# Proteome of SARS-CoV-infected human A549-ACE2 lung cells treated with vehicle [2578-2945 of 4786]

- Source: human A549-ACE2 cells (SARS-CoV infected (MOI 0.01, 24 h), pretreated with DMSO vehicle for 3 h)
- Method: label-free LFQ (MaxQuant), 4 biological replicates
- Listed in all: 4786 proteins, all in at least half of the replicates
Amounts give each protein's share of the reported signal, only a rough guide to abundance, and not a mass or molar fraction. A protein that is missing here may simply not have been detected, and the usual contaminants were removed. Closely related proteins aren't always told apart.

gene_name	description	abundance (ppm)
AP3S1	AP-3 complex subunit sigma-1	26
SCO2	Protein SCO2 homolog, mitochondrial	26
SEC62	Translocation protein SEC62	25
UBE2R2	Ubiquitin-conjugating enzyme E2 R2	25
NMI	N-myc-interactor	25
ATP6AP2	Renin receptor	25
BCAT2	Branched-chain-amino-acid aminotransferase, mitochondrial	25
MLF2	Myeloid leukemia factor 2	25
TRIOBP	TRIO and F-actin-binding protein	25
SH3GLB2	Endophilin-B2	25
RNF214	RING finger protein 214	25
PARD3	Partitioning defective 3 homolog	25
SETD7	Histone-lysine N-methyltransferase SETD7	25
GATAD2A	Transcriptional repressor p66-alpha	25
PRNP	Major prion protein	25
KGD4	Alpha-ketoglutarate dehydrogenase component 4	25
POLD2	DNA polymerase delta subunit 2	25
CD81	CD81 antigen	25
SEPHS1	Selenide, water dikinase 1	25
ZNF598	E3 ubiquitin-protein ligase ZNF598	25
LARS2	Leucine--tRNA ligase, mitochondrial	25
NLE1	Notchless protein homolog 1	25
FN3KRP	Ketosamine-3-kinase	25
MAIP1	m-AAA protease-interacting protein 1, mitochondrial	25
CPSF3	Cleavage and polyadenylation specificity factor subunit 3	25
LSG1	Large subunit GTPase 1 homolog	25
CHMP5	Charged multivesicular body protein 5	25
ELP3	Elongator complex protein 3	25
PEG10	Retrotransposon-derived protein PEG10	25
RNF13	E3 ubiquitin-protein ligase RNF13	25
KIF13B	Kinesin-like protein KIF13B	25
RCC1L	RCC1-like G exchanging factor-like protein	25
RBM26	RNA-binding protein 26	25
PQBP1	Polyglutamine-binding protein 1	25
PPIH	Peptidyl-prolyl cis-trans isomerase H	25
MXRA7	Matrix-remodeling-associated protein 7	25
OVCA2	Esterase OVCA2	25
DNAJC1	DnaJ homolog subfamily C member 1	25
RCL1	RNA 3'-terminal phosphate cyclase-like protein	25
CCNT1	Cyclin-T1	25
MRPL47	Large ribosomal subunit protein uL29m	25
CENPB	Major centromere autoantigen B	25
XIAP	E3 ubiquitin-protein ligase XIAP	25
DCTD	Deoxycytidylate deaminase	25
CMAS	N-acylneuraminate cytidylyltransferase	25
RBM17	Splicing factor 45	25
CRNKL1	Crooked neck-like protein 1	25
ZW10	Centromere/kinetochore protein zw10 homolog	25
C8orf82	UPF0598 protein C8orf82	25
COMMD3	COMM domain-containing protein 3	25
ITGA2	Integrin alpha-2	25
PCLAF	PCNA-associated factor	25
NFKB1	Nuclear factor NF-kappa-B p105 subunit	25
PTPN6	Tyrosine-protein phosphatase non-receptor type 6	25
MRPL32	Large ribosomal subunit protein bL32m	25
GPX8	Probable glutathione peroxidase 8	25
ABI1	Abl interactor 1	25
BCAS2	Pre-mRNA-splicing factor SPF27	25
RBM22	Pre-mRNA-splicing factor RBM22	25
ARHGAP12	Rho GTPase-activating protein 12	24
ANKRD28	Serine/threonine-protein phosphatase 6 regulatory ankyrin repeat subunit A	24
RPP30	Ribonuclease P protein subunit p30	24
ZFYVE16	Zinc finger FYVE domain-containing protein 16	24
FKBP8	Peptidyl-prolyl cis-trans isomerase FKBP8	24
AIDA	Axin interactor, dorsalization-associated protein	24
SRGAP1	SLIT-ROBO Rho GTPase-activating protein 1	24
EXOSC7	Exosome complex component RRP42	24
CHD1L	Chromodomain-helicase-DNA-binding protein 1-like	24
PIK3C2A	Phosphatidylinositol 4-phosphate 3-kinase C2 domain-containing subunit alpha	24
GLA	Alpha-galactosidase A	24
BICC1	Protein bicaudal C homolog 1	24
MEMO1	Protein MEMO1	24
TTC19	Tetratricopeptide repeat protein 19, mitochondrial	24
RBM42	RNA-binding protein 42	24
LRRC40	Leucine-rich repeat-containing protein 40	24
SLAIN2	SLAIN motif-containing protein 2	24
APOO	MICOS complex subunit MIC26	24
NR0B1	Nuclear receptor subfamily 0 group B member 1	24
SLC25A4	ADP/ATP translocase 1	24
GRIPAP1	GRIP1-associated protein 1	24
GOLIM4	Golgi integral membrane protein 4	24
MYADM	Myeloid-associated differentiation marker	24
PURB	Transcriptional regulator protein Pur-beta	24
ABHD11	sn-1-specific diacylglycerol lipase ABHD11	24
IFT27	Intraflagellar transport protein 27 homolog	24
PBXIP1	Pre-B-cell leukemia transcription factor-interacting protein 1	24
EXOSC2	Exosome complex component RRP4	24
PTER	N-acetyltaurine hydrolase	24
TMEM126A	Transmembrane protein 126A	24
MRPS34	Small ribosomal subunit protein mS34	24
DUS2	tRNA-dihydrouridine(20) synthase [NAD(P)+]-like	24
SLC25A12	Electrogenic aspartate/glutamate antiporter SLC25A12, mitochondrial	24
PIGS	GPI-anchor transamidase component PIGS	24
ARGLU1	Arginine and glutamate-rich protein 1	24
DNAJC11	DnaJ homolog subfamily C member 11	24
AFG2A	ATPase family gene 2 protein homolog A	24
NELFE	Negative elongation factor E	24
PHKA1	Phosphorylase b kinase regulatory subunit alpha, skeletal muscle isoform	24
ATP6V1F	V-type proton ATPase subunit F	24
TUBG1/TUBG2	Tubulin gamma-1 chain	24
MSTO1	Protein misato homolog 1	24
TAB2	TGF-beta-activated kinase 1 and MAP3K7-binding protein 2	24
CDK5RAP3	CDK5 regulatory subunit-associated protein 3	24
UBE4B	Ubiquitin conjugation factor E4 B	24
CDK2	Cyclin-dependent kinase 2	24
TGFBI	Transforming growth factor-beta-induced protein ig-h3	24
PACS1	Phosphofurin acidic cluster sorting protein 1	24
CCDC86	Coiled-coil domain-containing protein 86	24
TRMT61A	tRNA (adenine(58)-N(1))-methyltransferase catalytic subunit TRMT61A	24
FAHD2A/FAHD2B	Oxaloacetate tautomerase FAHD2A, mitochondrial	24
CARM1	Histone-arginine methyltransferase CARM1	24
PTGS2	Prostaglandin G/H synthase 2	24
GALM	Galactose mutarotase	24
TOX4	TOX high mobility group box family member 4	23
PURA	Transcriptional activator protein Pur-alpha	23
OSTF1	Osteoclast-stimulating factor 1	23
NDUFB4	NADH dehydrogenase [ubiquinone] 1 beta subcomplex subunit 4	23
SIPA1L3	Signal-induced proliferation-associated 1-like protein 3	23
GMPPA	Mannose-1-phosphate guanylyltransferase regulatory subunit alpha	23
NRP1	Neuropilin-1	23
SEC23B	Protein transport protein Sec23B	23
PDS5B	Sister chromatid cohesion protein PDS5 homolog B	23
RBM34	RNA-binding protein 34	23
NDUFB5	NADH dehydrogenase [ubiquinone] 1 beta subcomplex subunit 5, mitochondrial	23
CBX4	E3 SUMO-protein ligase CBX4	23
MARK2	Serine/threonine-protein kinase MARK2	23
STX12	Syntaxin-12	23
CCDC43	Coiled-coil domain-containing protein 43	23
BABAM2	BRISC and BRCA1-A complex member 2	23
QKI	KH domain-containing RNA-binding protein QKI	23
UBE2E2/UBE2E3	Ubiquitin-conjugating enzyme E2 E2	23
NDUFS7	NADH dehydrogenase [ubiquinone] iron-sulfur protein 7, mitochondrial	23
DOCK7	Dedicator of cytokinesis protein 7	23
RIDA	2-iminobutanoate/2-iminopropanoate deaminase	23
PPP1R9B	Neurabin-2	23
CDKN2AIP	CDKN2A-interacting protein	23
SNAPIN	SNARE-associated protein Snapin	23
IPO8	Importin-8	23
STRN3	Striatin-3	23
SORBS3	Vinexin	23
CHD3	Chromodomain-helicase-DNA-binding protein 3	23
PPP1R12C	Protein phosphatase 1 regulatory subunit 12C	23
ISOC1	Isochorismatase domain-containing protein 1	23
LNPK	Endoplasmic reticulum junction formation protein lunapark	23
MPZL1	Myelin protein zero-like protein 1	23
TPD52L1	Tumor protein D53	23
TFPI2	Tissue factor pathway inhibitor 2	23
VAC14	Protein VAC14 homolog	23
WASF2	Actin-binding protein WASF2	23
PPP2CB	Serine/threonine-protein phosphatase 2A catalytic subunit beta isoform	23
DNAJC13	DnaJ homolog subfamily C member 13	23
MAPRE2	Microtubule-associated protein RP/EB family member 2	23
TMEM205	Transmembrane protein 205	23
MOGS	Mannosyl-oligosaccharide glucosidase	23
PPP4C	Serine/threonine-protein phosphatase 4 catalytic subunit	23
PAPSS1	Bifunctional 3'-phosphoadenosine 5'-phosphosulfate synthase 1	23
B3GAT3	Galactosylgalactosylxylosylprotein 3-beta-glucuronosyltransferase 3	23
DHRS4	Dehydrogenase/reductase SDR family member 4	23
TSNAX	Translin-associated protein X	23
TAOK1	Serine/threonine-protein kinase TAO1	23
MRPL30	Large ribosomal subunit protein uL30m	23
WDR33	pre-mRNA 3' end processing protein WDR33	23
RRP7A	Ribosomal RNA-processing protein 7 homolog A	23
UBASH3B	Ubiquitin-associated and SH3 domain-containing protein B	23
RABEP2	Rab GTPase-binding effector protein 2	23
PPP1R18	Phostensin	23
SYNJ2BP	Synaptojanin-2-binding protein	23
PKP2	Plakophilin-2	23
L2HGDH	L-2-hydroxyglutarate dehydrogenase, mitochondrial	23
ITSN2	Intersectin-2	23
MICU2	Calcium uptake protein 2, mitochondrial	23
LEMD3	Inner nuclear membrane protein Man1	22
NELFCD	Negative elongation factor C/D	22
FNTB	Protein farnesyltransferase subunit beta	22
TP53RK	EKC/KEOPS complex subunit TP53RK	22
CCDC25	Coiled-coil domain-containing protein 25	22
BICD2	Protein bicaudal D homolog 2	22
ABCF3	ATP-binding cassette sub-family F member 3	22
NOL9	Polynucleotide 5'-hydroxyl-kinase NOL9	22
SMYD5	Protein-lysine N-trimethyltransferase SMYD5	22
MRPL58	Large ribosomal subunit protein mL62	22
RBBP9	Serine hydrolase RBBP9	22
TBC1D2	TBC1 domain family member 2A	22
EMC7	Endoplasmic reticulum membrane protein complex subunit 7	22
RAB13	Ras-related protein Rab-13	22
ABCC4	ATP-binding cassette sub-family C member 4	22
DHX38	Pre-mRNA-splicing factor ATP-dependent RNA helicase PRP16	22
EIF4G3	Eukaryotic translation initiation factor 4 gamma 3	22
EXOSC3	Exosome complex component RRP40	22
GADD45GIP1	Large ribosomal subunit protein mL64	22
GOSR1	Golgi SNAP receptor complex member 1	22
MLH1	DNA mismatch repair protein Mlh1	22
FBLL1	RNA 2'-O-methyltransferase FBLL1	22
CXCL5	C-X-C motif chemokine 5	22
RMDN3	Regulator of microtubule dynamics protein 3	22
MRI1	Methylthioribose-1-phosphate isomerase	22
MOV10	Helicase MOV-10	22
SAAL1	Protein SAAL1	22
GTF3C3	General transcription factor 3C polypeptide 3	22
DNAJC3	DnaJ homolog subfamily C member 3	22
PRAG1	Inactive tyrosine-protein kinase PRAG1	22
BUD23	18S rRNA (guanine-N(7))-methyltransferase	22
GYG1	Glycogenin-1	22
NACC1	Nucleus accumbens-associated protein 1	22
ARL6IP4	ADP-ribosylation factor-like protein 6-interacting protein 4	22
ADD2	Beta-adducin	22
FKBPL	FK506-binding protein-like	22
MPG	DNA-3-methyladenine glycosylase	22
AMPD2	AMP deaminase 2	22
TMEM230	Transmembrane protein 230	22
NUDT15	Nucleotide triphosphate diphosphatase NUDT15	22
SDF2L1	Stromal cell-derived factor 2-like protein 1	22
HACD2	Very-long-chain (3R)-3-hydroxyacyl-CoA dehydratase 2	22
DDI2	Protein DDI1 homolog 2	22
DCBLD2	Discoidin, CUB and LCCL domain-containing protein 2	22
CPSF1	Cleavage and polyadenylation specificity factor subunit 1	22
UBE3C	Ubiquitin-protein ligase E3C	22
GHITM	Growth hormone-inducible transmembrane protein	22
ROCK1	Rho-associated protein kinase 1	22
RHOF	Rho-related GTP-binding protein RhoF	22
P4HA2	Prolyl 4-hydroxylase subunit alpha-2	22
TRIP10	Cdc42-interacting protein 4	22
TIMMDC1	Complex I assembly factor TIMMDC1, mitochondrial	22
L3HYPDH	Trans-3-hydroxy-L-proline dehydratase	21
TMED7/TICAM2	Transmembrane emp24 domain-containing protein 7	21
SSU72	RNA polymerase II subunit A C-terminal domain phosphatase SSU72	21
ARL2BP	ADP-ribosylation factor-like protein 2-binding protein	21
DECR2	Peroxisomal 2,4-dienoyl-CoA reductase [(3E)-enoyl-CoA-producing]	21
DYNLT1	Dynein light chain Tctex-type 1	21
IMPA2	Inositol monophosphatase 2	21
ARHGEF2	Rho guanine nucleotide exchange factor 2	21
BRK1	Protein BRICK1	21
SURF6	Surfeit locus protein 6	21
CASK	Peripheral plasma membrane protein CASK	21
GLYR1	Cytokine-like nuclear factor N-PAC	21
CLGN	Calmegin	21
IKBKG	NF-kappa-B essential modulator	21
SCAMP1	Secretory carrier-associated membrane protein 1	21
LANCL2	LanC-like protein 2	21
SP1	Transcription factor Sp1	21
PHF3	PHD finger protein 3	21
NAA25	N-alpha-acetyltransferase 25, NatB auxiliary subunit	21
NUDCD3	NudC domain-containing protein 3	21
NEDD1	Protein NEDD1	21
CDK9	Cyclin-dependent kinase 9	21
MRPS6	Small ribosomal subunit protein bS6m	21
MYCBP	c-Myc-binding protein	21
DCUN1D5	DCN1-like protein 5	21
SGPL1	Sphingosine-1-phosphate lyase 1	21
MT-ATP8	ATP synthase F(0) complex subunit 8	21
UBE2D1/UBE2D4	Ubiquitin-conjugating enzyme E2 D1	21
GABARAPL2	Gamma-aminobutyric acid receptor-associated protein-like 2	21
UBQLN4	Ubiquilin-4	21
ATP6V1D	V-type proton ATPase subunit D	21
RLIG1	RNA ligase 1	21
NUP160	Nuclear pore complex protein Nup160	21
SZRD1	SUZ RNA-binding domain-containing	21
MRPL23	Large ribosomal subunit protein uL23m	21
WASL	Actin nucleation-promoting factor WASL	21
SAP30BP	SAP30-binding protein	21
AAGAB	Alpha- and gamma-adaptin-binding protein p34	21
ASAH1	Acid ceramidase	21
STAG2	Cohesin subunit SA-2	21
HSDL1	Inactive hydroxysteroid dehydrogenase-like protein 1	21
ATP5MJ	ATP synthase F(0) complex subunit j, mitochondrial	21
AKT2	RAC-beta serine/threonine-protein kinase	21
HSPA12A	Heat shock 70 kDa protein 12A	21
TXNDC9	Thioredoxin domain-containing protein 9	21
TXNRD2	Thioredoxin reductase 2, mitochondrial	21
REXO2	Oligoribonuclease, mitochondrial	21
SUPV3L1	ATP-dependent RNA helicase SUPV3L1, mitochondrial	21
BCL2L1	Bcl-2-like protein 1	21
IRF3	Interferon regulatory factor 3	21
PRAF2	PRA1 family protein 2	21
PHAX	Phosphorylated adapter RNA export protein	21
BAG1	BAG family molecular chaperone regulator 1	21
ZNF428	Zinc finger protein 428	21
LRSAM1	E3 ubiquitin-protein ligase LRSAM1	21
PPIL3	Peptidyl-prolyl cis-trans isomerase-like 3	21
UBR5	E3 ubiquitin-protein ligase UBR5	21
NUP188	Nucleoporin NUP188	21
TM9SF4	Transmembrane 9 superfamily member 4	21
TMTC3	Protein O-mannosyl-transferase TMTC3	21
TRRAP	Transformation/transcription domain-associated protein	20
NVL	Nuclear valosin-containing protein-like	20
CAB39	Calcium-binding protein 39	20
VCAN	Versican core protein	20
DLGAP4	Disks large-associated protein 4	20
HMMR	Hyaluronan mediated motility receptor	20
GINS1	DNA replication complex GINS protein PSF1	20
INPPL1	Phosphatidylinositol 3,4,5-trisphosphate 5-phosphatase 2	20
PNO1	RNA-binding protein PNO1	20
CCDC137	Coiled-coil domain-containing protein 137	20
AKAP8L	A-kinase anchor protein 8-like	20
GSTZ1	Maleylacetoacetate isomerase	20
POGZ	Pogo transposable element with ZNF domain	20
BPNT2	Golgi-resident adenosine 3',5'-bisphosphate 3'-phosphatase	20
GNAI2	Guanine nucleotide-binding protein G(i) subunit alpha-2	20
OSBPL9	Oxysterol-binding protein-related protein 9	20
CACNA2D1	Voltage-dependent calcium channel subunit alpha-2/delta-1	20
ARMT1	Damage-control phosphatase ARMT1	20
XPNPEP3	Xaa-Pro aminopeptidase 3	20
SNAP29	Synaptosomal-associated protein 29	20
CLCC1	Chloride channel CLIC-like protein 1	20
POLR1D	DNA-directed RNA polymerases I and III subunit RPAC2	20
NUDT3	Diphosphoinositol polyphosphate phosphohydrolase 1	20
DBR1	Lariat debranching enzyme	20
ELOA	Elongin-A	20
PPFIBP1	Liprin-beta-1	20
KDSR	3-ketodihydrosphingosine reductase	20
SEC24A	Protein transport protein Sec24A	20
CLMN	Calmin	20
MDC1	Mediator of DNA damage checkpoint protein 1	20
CD70	CD70 antigen	20
TBC1D23	TBC1 domain family member 23	20
B4GALT1	Beta-1,4-galactosyltransferase 1	20
PAPSS2	Bifunctional 3'-phosphoadenosine 5'-phosphosulfate synthase 2	20
EXOSC5	Exosome complex component RRP46	20
ADGRE5	Adhesion G protein-coupled receptor E5	20
WASHC4	WASH complex subunit 4	20
GTF3C5	General transcription factor 3C polypeptide 5	20
ZNF622	Cytoplasmic 60S subunit biogenesis factor ZNF622	20
DLG1	Disks large homolog 1	20
PLD3	5'-3' exonuclease PLD3	20
UBL4A	Ubiquitin-like protein 4A	20
PTPN2	Tyrosine-protein phosphatase non-receptor type 2	20
FERMT2	Fermitin family homolog 2	20
SLC27A4	Long-chain fatty acid transport protein 4	20
UBE2T	Ubiquitin-conjugating enzyme E2 T	20
RSRC2	Arginine/serine-rich coiled-coil protein 2	20
PPM1F	Protein phosphatase 1F	20
RPF2	Ribosome production factor 2 homolog	20
CREB1/CREM	Cyclic AMP-responsive element-binding protein 1	20
ALDH1A3	Retinaldehyde dehydrogenase 3	20
FAH	Fumarylacetoacetase	20
MAGT1	Dolichyl-diphosphooligosaccharide--protein glycosyltransferase subunit MAGT1	20
SCYL2	SCY1-like protein 2	20
DDX50	ATP-dependent RNA helicase DDX50	20
PTTG1IP	Pituitary tumor-transforming gene 1 protein-interacting protein	20
TAF10	Transcription initiation factor TFIID subunit 10	20
CLIP2	CAP-Gly domain-containing linker protein 2	20
TMEM263	Transmembrane protein 263	20
TXN2	Thioredoxin, mitochondrial	20
PPIG	Peptidyl-prolyl cis-trans isomerase G	20
SCRN2	Secernin-2	20
TRADD	Tumor necrosis factor receptor type 1-associated DEATH domain protein	20
ITSN1	Intersectin-1	20
COX7A2L	Cytochrome c oxidase subunit 7A2-like, mitochondrial	19
NAA30	N-alpha-acetyltransferase 30	19
MON2	Protein MON2 homolog	19
ANKLE2	Ankyrin repeat and LEM domain-containing protein 2	19
DERL1	Derlin-1	19
AIFM2	Ferroptosis suppressor protein 1	19
BRCC3	Lys-63-specific deubiquitinase BRCC36	19
MMUT	Methylmalonyl-CoA mutase, mitochondrial	19
NELFB	Negative elongation factor B	19
MRPL45	Large ribosomal subunit protein mL45	19
MRPS17	Small ribosomal subunit protein uS17m	19
PDZD8	PDZ domain-containing protein 8	19
CETN2	Centrin-2	19
PLRG1	Pleiotropic regulator 1	19
RETREG3	Reticulophagy regulator 3	19
NGDN	Neuroguidin	19
INA	Alpha-internexin	19
AP3M1	AP-3 complex subunit mu-1	19
MLLT11	Protein AF1q	19
TPRKB	EKC/KEOPS complex subunit TPRKB	19
CYB5R1	NADH-cytochrome b5 reductase 1	19